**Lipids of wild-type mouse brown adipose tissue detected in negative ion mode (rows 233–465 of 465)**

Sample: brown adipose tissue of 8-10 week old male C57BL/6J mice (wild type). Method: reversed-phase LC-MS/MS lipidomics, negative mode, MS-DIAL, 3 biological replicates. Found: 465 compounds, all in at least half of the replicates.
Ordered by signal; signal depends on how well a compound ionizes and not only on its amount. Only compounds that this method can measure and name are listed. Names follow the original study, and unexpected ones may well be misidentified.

- PC 19:0_20:5
- HexCer 16:1;O2/26:1;O
- PE 17:0_18:2
- Cer 18:1;O2/20:0
- Cer 19:1;O3/24:1
- PC O-16:0/22:6
- FA 17:2
- LPI 18:1
- FA 25:0
- PG 18:1_22:6
- PS 18:0_22:4
- PE O-18:2/22:5
- LPG 18:2
- HexCer 41:3;O3
- PC O-18:1/16:0
- PE O-20:1_20:4
- alpha-Tocopherol
- PE 16:1_20:5
- LPG 18:1
- PE O-16:1/16:1
- PS 16:0_18:2
- PE 17:0_22:5
- PC O-16:1_18:2
- PC 17:1_18:2
- Cer 19:1;O2/24:1
- SM 34:0;O2
- HexCer 41:1;O2
- LPC 16:1
- MLCL 18:1_18:2_18:2
- PS 18:0_20:5
- PC 17:0_18:1
- PE O-15:1_22:6
- LPI 16:0
- PE 19:0_22:6
- HexCer 21:1;O2/17:1;O
- PC 33:0
- SM 16:2;O2/18:0
- PE O-20:2/22:6
- PG 18:2_22:6
- LPC 17:0
- LPE 20:5
- LPE 16:1
- PE 18:0_22:4
- PE O-20:1_18:2
- SM 41:0;O2
- PE 22:0_18:1
- Inosinic acid
- LPI 18:2
- LPS 18:0
- PE 18:0_20:1
- FA 16:3
- Cer 18:1;O2/24:1;O
- PI 16:0_20:5
- PS O-16:1/22:6
- PC 15:0_16:0
- CL 16:0_18:1_16:0_18:1
- PG 22:6_22:6
- PC 16:0_17:1
- PE O-22:1/20:4
- PC 19:0_22:6
- LPC 20:3
- PE 16:1_16:1
- PS 16:0_18:1;O3
- Cer 18:0;O2/24:1
- OxPC 18:0_18:2+2O
- CL 32:2_34:3
- SM 41:2;O2
- SM 41:1;O3
- FAHFA 18:1/18:1
- PC 14:0_16:1
- CL 36:4_34:5
- HexCer 40:1;O2
- Cer 20:0;O2/18:0
- PS O-18:1/22:6
- PC 15:0_22:6
- MLCL 38:7
- PE 18:1_24:1
- Cer 18:0;O2/16:0
- PE 19:0_20:4
- LPE 22:5
- PE O-16:2_22:6
- FAHFA 16:0/18:1
- PC O-19:0/18:1
- PE 24:0_18:1
- Cer 18:0;O3/24:1
- PC 15:0_18:1
- PE 16:0_16:0
- SM 20:2;O2/20:0
- SHexCer 41:2;O2
- PE O-18:2/22:1
- FA 26:2
- PC 17:0_22:6
- HexCer 43:1;O2
- PE 16:0_18:0
- Cer 18:1;O2/21:0
- PE 17:1_18:2
- PE O-18:1_20:3
- PE 17:1_20:4
- LPC 19:0
- Hex2Cer 42:1;O2
- PC 19:1_18:2
- PS 17:0_22:6
- PS 20:4_20:4
- CL 36:2_36:2
- HexCer 42:3;O2
- FAHFA 18:2/18:1
- PC 22:6_22:6
- FA 16:4
- PI 18:0_22:4
- PG 16:0_16:0
- PE O-18:1/16:0
- PE O-20:1_20:5
- PS 18:0_20:4;O3
- PC 16:1_18:3
- Cer 18:2;O2/16:0
- OxPE 18:1_20:3+1O
- PE O-20:3/22:6
- OxPC 16:0_18:2+1O
- LPI 20:5
- Cer 18:0;O2/18:0
- PG 18:1_20:1
- PS 19:0_22:6
- PE 24:0_20:4
- FA 26:6
- FA 30:6
- Cer 18:1;O2/26:0
- PC 19:0_18:1
- PE O-16:1/16:0
- PG 18:0_20:4
- LPI 20:3
- PE O-20:0_18:1
- SM 18:2;O2/23:0
- PI 18:1_19:1
- PE 19:0_18:2
- PI 19:0_20:4
- PS 20:4_22:6
- CL 38:7_40:8
- SM 40:1;O3
- PC O-16:1/20:5
- MLCL 36:4
- SM 43:2;O2
- SM 33:1;O2
- PE O-17:1/20:4
- LPC 20:5
- HexCer 40:0;O2
- LPS 18:2
- SM 17:1;O2/19:1
- PE O-14:1_20:4
- PE O-18:3_20:5
- PC O-16:0/16:0
- SM 40:0;O2
- FA 34:1
- HBMP 16:0-16:0-18:2
- Cer 18:1;O2/26:1
- LPC 20:0
- PE 20:2_22:6
- PC 17:0_18:0
- LPC O-16:0
- PE 24:0_22:6
- HexCer 36:1;O2
- OxPC 16:0_18:2+2O
- PS 40:7
- PE 22:1_22:6
- FA 24:3
- PC 39:6
- FA 36:1
- FA 30:5
- HexCer 44:2;O2
- PC O-18:1_18:2
- LPG 16:0
- CL 32:2_34:2
- PC O-18:1/22:6
- OxPE 16:0_22:5+2O
- OxPE 18:1_22:6+1O
- PC 14:0_14:0
- PI 18:1_22:5
- CL 14:0_18:2_16:0_18:2
- CL 32:1_34:2
- HexCer 39:1;O3
- PI 18:1_22:6
- Cer 18:1;O2/22:0;O
- PE 17:0_18:1
- PI 40:7
- PE O-17:1_18:2
- PG 16:1_18:2
- FA 32:1
- HexCer 38:1;O2
- SM 32:1;O2
- LPC 14:0
- LPE O-18:3
- FAHFA 16:0/18:2
- PE O-18:1/18:0
- PE O-18:0_22:5
- PE O-17:2_22:6
- LPC 20:1
- FA 28:1
- LPE O-20:1
- LPE 17:0
- PC 22:1_18:2
- PI 40:8
- OxPE 16:0_22:6+1O
- PC 37:5
- CL 32:3_36:4
- PE 20:0_22:6
- PE O-20:1/22:5
- PC O-20:5/16:0
- PE O-18:2/20:1
- PG 16:0_16:1
- LPS 22:5
- PE 17:0_20:5
- HexCer 34:1;O2
- PE 22:1_18:2
- LPI 17:0
- FA 30:1
- PE O-20:0_18:2
- Cer 18:1;O2/22:1
- Cer 36:0;O2
- PG 20:1_18:2
- PE 15:0_18:2
- LPC 20:2
- PE 14:0_16:0
- PE O-16:2_20:5
- PI 17:0_20:5
- LPG 22:6
- PG 18:2_18:3
- LPE O-17:1
- PI 18:2_20:5
- PG 22:5_22:6
- LPS 18:1
- PI 17:0_22:5
- PI 19:0_20:5
- OxPE 16:0_18:2+1O
- LPS 16:0